== C4B63_157g32, Inosine-5'-monophosphate dehydrogenase, Trypanosoma cruzi [A0A2V2UN67] ==

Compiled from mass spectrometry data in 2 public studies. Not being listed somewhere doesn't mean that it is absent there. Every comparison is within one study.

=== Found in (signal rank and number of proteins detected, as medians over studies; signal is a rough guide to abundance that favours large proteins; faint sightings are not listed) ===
• cultured cells (Trypanosoma cruzi with Rattus norvegicus): no. 160 of 3100 (1 study)
• cultured cells: no. 210 of 3200 (1 study)

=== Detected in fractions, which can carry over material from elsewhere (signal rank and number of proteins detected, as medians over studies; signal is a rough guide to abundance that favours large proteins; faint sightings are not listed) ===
• cultured cells, soluble fraction: no. 340 of 2000 (1 study)

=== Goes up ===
• amastigotes vs epimastigotes — Trypanosoma cruzi Sylvio X10 amastigotes purified from infected H9-C2 cardiomyocyte cultures vs Trypanosoma cruzi Sylvio X10 epimastigotes from axenic culture — 1.4× (n=4)

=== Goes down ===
• metacyclic trypomastigotes vs epimastigotes — Trypanosoma cruzi Sylvio X10 metacyclic trypomastigotes purified from culture vs Trypanosoma cruzi Sylvio X10 epimastigotes from axenic culture — 2× (n=4)